SCCRO4 (DCN1-like protein 4) in Drosophila melanogaster

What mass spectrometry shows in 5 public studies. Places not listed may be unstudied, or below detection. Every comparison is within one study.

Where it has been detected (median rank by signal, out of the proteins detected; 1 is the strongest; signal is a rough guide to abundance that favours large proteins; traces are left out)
testis: no. 2300 of 5700 (1 study)
preblastoderm embryo extract: no. 1700 of 2500 (1 study)
larva: no. 3100 of 5000 (1 study)
prepupa: no. 4800 of 6900 (1 study)

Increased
indirect flight muscles of adult Drosophila melanogaster | salm knockdown vs wild type | 2.8x (n=2)
Drosophila S2R+ cells | Fl(2)d knockdown vs lacZ control knockdown | 1.7x (n=4)

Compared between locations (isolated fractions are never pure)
Drosophila melanogaster | jump muscle vs flight muscle | 1.7x higher (n=2)